SH3 domain-binding protein 4 (Sh3bp4) in Rattus norvegicus

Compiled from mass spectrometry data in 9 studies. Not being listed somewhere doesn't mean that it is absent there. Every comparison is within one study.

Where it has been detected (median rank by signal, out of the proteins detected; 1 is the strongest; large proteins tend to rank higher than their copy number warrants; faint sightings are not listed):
primitive heart tube | rank 2200 of 7100 (1 study)
heart primordium | rank 2200 of 7200 (1 study)
lung | rank 2900 of 7600 (2 studies, 2700 to 3000)
heart | rank 3300 of 6700 (1 study)
hippocampus | rank 3600 of 7300 (2 studies, 3200 to 3900)
submandibular gland | rank 3000 of 4700 (1 study)
glomerulus | rank 3900 of 6200 (1 study)

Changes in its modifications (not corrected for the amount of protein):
S131 phosphorylation (Q9JJS5): myocardial hypertrophy and fibrosis model vs control, in rat cardiac cells in an in vitro model of myocardial hypertrophy and fibrosis: 1.8x lower (n=3)